# UBXN4 UBX domain protein 4, Equus caballus

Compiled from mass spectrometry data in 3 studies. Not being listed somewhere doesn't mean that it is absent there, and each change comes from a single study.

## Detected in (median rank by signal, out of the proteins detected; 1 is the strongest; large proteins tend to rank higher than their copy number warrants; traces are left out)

  right ventricle — #1500 of 4600 (1 study)
  left atrium — #1700 of 4500 (1 study)
  left ventricle — #1800 of 4500 (1 study)
  right atrium — #1900 of 4800 (1 study)
  myofibroblasts — #1600 of 3200 (1 study)
  superficial digital flexor tendon — #2700 of 4600 (1 study)
  common digital extensor tendon — #2600 of 3800 (1 study)
  deep digital flexor tendon — #2700 of 3900 (1 study)